== Xenopus laevis RecQ-mediated genome instability protein 1 (rmi1) ==

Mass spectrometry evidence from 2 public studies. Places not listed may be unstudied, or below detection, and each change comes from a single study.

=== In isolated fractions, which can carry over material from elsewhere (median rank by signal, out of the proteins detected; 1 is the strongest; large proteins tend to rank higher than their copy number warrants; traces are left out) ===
  egg extract, chromatin	no. 170 of 1200 (1 study)

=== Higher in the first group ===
  UV-C irradiated DNA vs untreated DNA — sperm chromatin re-isolated from Xenopus laevis egg extract — 1.7x (n=4)

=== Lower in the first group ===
  Polk depletion vs mock depletion, on UV-C treated sperm chromatin — chromatin-bound proteins from sperm chromatin incubated in Xenopus laevis egg extract — 2.6x (n=4)